# Trypanosoma cruzi Chagasin (cha)

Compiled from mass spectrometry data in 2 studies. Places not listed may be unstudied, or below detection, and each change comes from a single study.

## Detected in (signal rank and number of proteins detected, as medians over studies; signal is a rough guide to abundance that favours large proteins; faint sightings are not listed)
- cultured cells (Trypanosoma cruzi with Rattus norvegicus) — rank 970 of 3100 (1 study)
- cultured cells — rank 1200 of 2600 (2 studies, 950 to 1300)

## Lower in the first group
- Trypanosoma cruzi Sylvio X10 metacyclic trypomastigotes purified from culture vs Trypanosoma cruzi Sylvio X10 epimastigotes from axenic culture; metacyclic trypomastigotes vs epimastigotes: 1.4-fold (n=4)